== Abl interactor 2 (Abi2) in Mus musculus ==

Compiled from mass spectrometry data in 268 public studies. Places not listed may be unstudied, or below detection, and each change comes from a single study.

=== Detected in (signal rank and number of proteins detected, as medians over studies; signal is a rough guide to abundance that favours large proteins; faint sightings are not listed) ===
• MIN6 cells — no. 170 of 8300 (1 study)
• hippocampal neurons — no. 440 of 8000 (1 study)
• dentate gyrus — no. 510 of 3800 (2 studies, 450 to 580)
• primary neurons — no. 940 of 9200 (1 study)
• mini-oocytes — no. 840 of 6000 (1 study)
• cultured hippocampal neurons — no. 760 of 4400 (1 study)
• corpus callosum — no. 830 of 5100 (2 studies, 780 to 890)
• striatum — no. 1000 of 4900 (10 studies, middle half 900 to 1300)
• hippocampus — no. 990 of 4200 (43 studies, middle half 700 to 1400)
• brain — no. 1100 of 5100 (41 studies, middle half 790 to 1600)
• hypothalamus — no. 1100 of 5000 (6 studies, 860 to 1300)
• frontal cortex — no. 1200 of 5400 (2 studies, 810 to 1600)
• cortex — no. 1100 of 4200 (3 studies, 860 to 2600)
• mixed forebrain culture — no. 960 of 3300 (1 study)
• hippocampal graft (Homo sapiens with Mus musculus) — no. 1400 of 7600 (1 study)
• olfactory bulb — no. 1200 of 5200 (2 studies, 530 to 1900)
• cerebral cortex — no. 1100 of 4500 (15 studies, middle half 890 to 1900)
• dentate gyrus granule cell layer — no. 1100 of 3700 (1 study)
• hippocampal CA pyramidal cell layer — no. 1200 of 3800 (1 study)
• inhibitory forebrain neurons — no. 1200 of 3800 (1 study)
• spinal cord neural stem cells — no. 1400 of 5400 (1 study)
• forebrain excitatory neurons — no. 1400 of 4700 (1 study)
• spinal cord stem cell cultures — no. 1400 of 4900 (1 study)
• cerebellum — no. 1600 of 5500 (9 studies, middle half 1400 to 1800)
• kidney glomerulus — no. 2000 of 8800 (1 study)
• nucleus accumbens — no. 950 of 1900 (3 studies, 490 to 1000)
• lens fiber cells — no. 1100 of 2300 (1 study)
• prefrontal cortex — no. 1700 of 5600 (4 studies, 540 to 2400)
• cortical neurons — no. 1600 of 5200 (8 studies, middle half 1200 to 2100)
• midbrain — no. 1700 of 5100 (1 study)
• medial prefrontal cortex — no. 1100 of 2400 (1 study)
• neural stem cells — no. 1900 of 6500 (2 studies, 1800 to 2000)
• embryonic cerebral cortex — no. 1900 of 6200 (2 studies, 1800 to 2000)
• thalamus — no. 1700 of 5200 (2 studies, 1000 to 2400)
• motor cortex — no. 1100 of 2100 (1 study)
• brainstem — no. 1800 of 5000 (2 studies, 1200 to 2400)
• full-grown oocytes — no. 1700 of 4200 (1 study)
• glomerulus — no. 2200 of 7400 (2 studies, 1900 to 2500)
• colon — no. 2600 of 9400 (2 studies, 2300 to 2800)
• bone marrow inflammatory monocytes — no. 2200 of 6700 (1 study)
• cortico-hippocampal neurons — no. 1800 of 3800 (1 study)
• sciatic nerve — no. 2300 of 6400 (5 studies, 1800 to 4300)
• Purkinje cells — no. 1500 of 2600 (1 study)
• hepatoma cells — no. 2700 of 8600 (1 study)
• lens — no. 1600 of 3100 (2 studies, 1400 to 1800)
• Hepa 1-6 cells — no. 2700 of 7800 (1 study)
• C2C12 myotubes — no. 2300 of 5400 (2 studies, 500 to 4200)
• forebrain — no. 2200 of 4700 (2 studies, 660 to 3800)
• neuroblastoma tumor — no. 3000 of 8200 (2 studies, 2400 to 3600)
• pancreatic cancer cells — no. 2800 of 7100 (1 study)
• spinal cord — no. 1900 of 3300 (5 studies, 1000 to 2800)
• retina — no. 2600 of 5800 (7 studies, 2300 to 2800)
• thoracic aorta — no. 3100 of 7900 (1 study)
• cortical cultures — no. 1800 of 2700 (2 studies, 760 to 2900)
• Th2 cells — no. 3000 of 7100 (1 study)
• GT1-7 cells — no. 2200 of 3700 (1 study)
• neural retina — no. 3000 of 6200 (2 studies, 2700 to 3200)
• MEF cells — no. 2700 of 5100 (1 study)
• circle of Willis — no. 2400 of 4000 (1 study)
• dorsal root ganglion — no. 3600 of 8800 (2 studies)
• ventral tegmental area — no. 2200 of 3200 (1 study)
• colon (Mus musculus with Citrobacter rodentium) — no. 2700 of 4700 (1 study)
• liver — no. 3400 of 7200 (4 studies, 1500 to 4600)
• neocortex — no. 2900 of 5100 (1 study)
• cancer-associated fibroblasts — no. 3100 of 5500 (1 study)
• lung tumor — no. 3000 of 5000 (2 studies, 2800 to 3300)
• CGR8 cells — no. 3300 of 6000 (1 study)
• brain endothelial cells — no. 3200 of 5500 (3 studies, 2500 to 4300)
• ovary — no. 3800 of 7900 (1 study)
• head — no. 3300 of 5800 (1 study)
• lung — no. 4100 of 8800 (4 studies, 2400 to 5600)
• glomerular endothelial cells — no. 2800 of 4000 (1 study)
• podocytes — no. 3800 of 7400 (1 study)
• cortical neurons (Mus musculus with West Nile virus) — no. 3200 of 4800 (1 study)
• retinal progenitor cells — no. 3200 of 4700 (1 study)
• embryonic stem cells — no. 3600 of 5900 (10 studies, middle half 2900 to 4300)
• kidney — no. 3900 of 7000 (8 studies, middle half 3300 to 4800)
• embryo — no. 3600 of 5700 (1 study)
• T cells — no. 4100 of 7400 (1 study)
• CD8+ T cells — no. 4300 of 7900 (1 study)
• anterior presomitic mesoderm — no. 4300 of 7500 (1 study)
• glomeruli — no. 4900 of 9700 (1 study)
• posterior presomitic mesoderm — no. 4300 of 7400 (1 study)
• Neuro-2a cells — no. 4300 of 7200 (2 studies, 3600 to 5000)
• embryonic fibroblasts — no. 4400 of 7300 (6 studies, 3500 to 5000)
• NIH-3T3 cells — no. 4000 of 6200 (2 studies, 3500 to 4600)
• somites — no. 4500 of 7500 (1 study)
• astrocytes — no. 4400 of 6800 (2 studies, 3800 to 4900)
• cardiac outflow tract — no. 4200 of 6200 (1 study)
• testis — no. 5000 of 8600 (3 studies, 4700 to 5200)
• kidney tubules — no. 4400 of 6600 (1 study)
• fibroblasts — no. 4900 of 7900 (1 study)
• muscle stem cells — no. 4600 of 6900 (1 study)
• C2C12 cells — no. 4800 of 7200 (1 study)
• lung fibroblasts — no. 4800 of 7100 (1 study)
• stomach — no. 5100 of 7700 (2 studies, 4900 to 5300)
• spermatocytes — no. 4900 of 7000 (1 study)
• large intestine — no. 5000 of 7300 (1 study)
• pancreatic islets — no. 5400 of 8500 (2 studies, 5200 to 5600)
• embryo head — no. 5200 of 7400 (1 study)
• subcutaneous adipose tissue — no. 6000 of 8700 (1 study)

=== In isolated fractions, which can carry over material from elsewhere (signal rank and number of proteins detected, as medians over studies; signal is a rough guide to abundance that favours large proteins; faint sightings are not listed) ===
• cerebral cortex, synaptosomes — no. 600 of 8100 (1 study)
• hippocampus, cytosol — no. 690 of 7800 (1 study)
• cerebral cortex, cytosol — no. 780 of 8200 (1 study)
• hippocampus, synaptosomes — no. 660 of 5000 (3 studies, 520 to 740)
• striatum, synaptosomes — no. 980 of 7800 (1 study)
• frontal cortex, synaptosomes — no. 770 of 3000 (1 study)
• hippocampus, P2 membrane fraction — no. 760 of 2900 (1 study)
• brain, extracellular vesicles — no. 890 of 3700 (1 study)
• brain, synaptoneurosomes — no. 1000 of 4300 (1 study)
• cerebral cortex, synaptoneurosomes — no. 2000 of 8600 (1 study)

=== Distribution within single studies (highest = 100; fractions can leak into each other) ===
• brain 100, kidney 36, liver 26
• cerebral cortex 100, hippocampus 96, cerebellum 50
• brain 100, liver 35, kidney 34
• brain 100, stomach 18, spleen 17, kidney 16, down to bone marrow 14
• dorsal spinal cord 100, sciatic nerve 44, dorsal root ganglion 39, paw skin 10
• frontal cortex 100, hippocampus 95, olfactory bulb 71, striatum 67, down to cerebellum 40
• fractions of 4T1 cells: small extracellular vesicles 100, large extracellular vesicles 36, 2800 g pellet 32, motile vesicles 17, down to blebbisomes 17

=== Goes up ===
• B cells purified from lymph nodes of adult C57BL/6 mice | anti-IgM + anti-CD40 + IL-4 (40 h) vs naive | quantified only in IgM + CD40 + IL-4 (n=3)
• B cells purified from lymph nodes of adult C57BL/6 mice | anti-IgM + IL-4 (40 h) vs naive | quantified only in IgM + IL-4 (n=3)
• CD8+ T cells from wild-type mice | CD3/CD28 stimulation for 48 h vs not stimulated, Foxk1 knockout | quantified only in KO 48 h (n=4)
• mouse embryonic stem cells (E14TG2a) differentiated towards epiblast-like cells | 24 h of epiblast-like cell induction vs untreated | 2.2× (n=4)
• mouse embryonic stem cells (E14TG2a) differentiated towards epiblast-like cells | 48 h of epiblast-like cell induction vs untreated | 2× (n=4)
• mouse embryonic stem cells (E14TG2a) differentiated towards epiblast-like cells | 72 h of epiblast-like cell induction vs untreated | 2.3× (n=4)
• liver of mice | CDAHFD vs regular chow | quantified only in CDAHFD (n=6)
• cultured primary mouse mast cells | IgE and IL-4 vs untreated | 1.7× (n=4)
• oocyte-like cells (mini-oocytes) induced in culture from mouse embryonic stem cells vs fully grown oocytes collected from ovaries of mice | 4F mini-oocytes (day 21) vs in vivo fully grown oocytes | 3.3× (n=3)

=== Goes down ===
• kidney of C57BL/6J mice | 4 weeks vs 1 week of age | 2.5× (n=10)
• mouse embryonic fibroblast (MEF) cells | osmotic stress (sucrose 450 mosm/L, 24 h) vs control medium, both Bpgm knockdown | 2× (n=5)
• oocytes isolated from mouse ovaries | postnatal day 15 vs day 10 | 2.7× (n=6)
• sorted male germ cells from mouse testis | early pachytene vs zygotene spermatocytes | 1.7× (n=3)
• spleen of C57BL/6J mice | 8 weeks vs 4 weeks of age | 7.2× (n=10)
• murine T cells | hypoxia vs normoxia, wild type | 1.6× (n=4)

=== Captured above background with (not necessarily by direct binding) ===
• streptavidin pull-downs from brainstem of adult mice | TH-Cre;Rosa26-TurboID biotinylated-protein pull-down vs wild-type without TurboID | quantified only in TurboID mice (n=3)
• anti-GFP pull-downs from mouse CAD cells | IRSp53-GFP pull-down vs GFP alone, both untreated | 20× (n=5)
• streptavidin pull-downs from striatum of adult mice with APEX2 expressed in dopaminergic neurons | APEX2 labeling vs APEX2-negative control | quantified only in Str APEX2 (n=4)

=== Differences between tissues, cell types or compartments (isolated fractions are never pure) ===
• extracellular vesicles from mouse 4T1 breast cancer cells | MoVes vs small EVs | 5.2× lower (n=3)
• Mus musculus | brain capillary fraction vs whole brain lysate | 2× lower (n=4)
• Mus musculus | isolated brain endothelial cells vs full brain tissue | 4.8× lower (n=4)
• Mus musculus | cerebellum vs frontal cortex | 2.6× lower (n=8)
• Mus musculus | dorsal spinal cord vs dorsal root ganglia | 2.6× higher (n=6)
• Mus musculus | kidney vs brain | 2.8× lower (n=2)
• Mus musculus | kidney vs brain | 3× lower (n=2)
• Mus musculus nuclear extract | kidney vs liver, ZT7 | 8.1× higher (n=3)
• Mus musculus | liver vs brain | 3.8× lower (n=2)
• Mus musculus | liver vs brain | 2.9× lower (n=2)
• Mus musculus nuclear extract | lung vs liver, ZT7 | 5.4× higher (n=3)
• mouse neural stem cells | nucleus vs cytosol | 1.8× lower (n=4)

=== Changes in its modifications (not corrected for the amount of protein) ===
• S177 phosphorylation (P62484): mouse NMuMG mammary epithelial cells stably expressing the indicated construct | Fgfr2 lacking exon 18 overexpression vs GFP | 1.8× lower (n=4)
• S177 phosphorylation (P62484): mouse NMuMG mammary epithelial cells stably expressing the indicated construct | Fgfr2 lacking exon 18 vs full-length Fgfr2 | 1.7× lower (n=4)
• S177 phosphorylation (P62484): mouse NMuMG mammary epithelial cells stably expressing the indicated construct | Fgfr2 lacking exon 18 fused to Bicc1 vs full-length Fgfr2 fused to Bicc1 | 2.5× lower (n=3)
• S190 phosphorylation (P62484): cultured hippocampal neurons from mouse embryos (DIV21) | high KCl (56 mM, 5 min) vs low KCl (5.6 mM, 5 min) | 1.9× lower (n=4)
• S210 phosphorylation (P62484): cultured hippocampal neurons from mouse embryos (DIV21) | high KCl (56 mM, 5 min) vs low KCl (5.6 mM, 5 min) | 2× lower (n=4)
• S221 phosphorylation (P62484): mouse 3T3-L1 adipocytes differentiated in culture | dexamethasone vs untreated, both insulin-stimulated | 2× lower (n=4)
• S221 phosphorylation (P62484): mouse 3T3-L1 adipocytes differentiated in culture | TNF vs untreated, both insulin-stimulated | 3.1× higher (n=4)
• S221 phosphorylation (P62484): mouse 3T3-L1 adipocytes differentiated in culture | TNF vs untreated, both unstimulated | 3.1× higher (n=4)
• S221 phosphorylation (P62484): mouse Ba/F3 pro-B cells expressing JAK2 | JAK2 V617F vs wild-type JAK2, both untreated | 1.7× higher (n=4)
• S227 phosphorylation (Q9NYB9): Erk1-knockout, Erk2-null mouse embryonic stem cells expressing analogue-sensitive Erk2 Q103A and inducible cRAF-ErT2 | 4OHT induction of cRAF-ErT2 (2 h) vs non-induced, both with DMSO | 1.4× lower (n=3)
• Y207 phosphotyrosine (P62484): mouse NMuMG mammary epithelial cells stably expressing the indicated construct | Fgfr2 lacking exon 18 vs full-length Fgfr2 | 2.2× lower (n=3)
• Y393 phosphorylation (P62484): hippocampus of adult male C57BL/6N mice | pilocarpine-induced status epilepticus vs mock treatment, both 4 h after, diazepam given to both | 1.7× higher (n=4)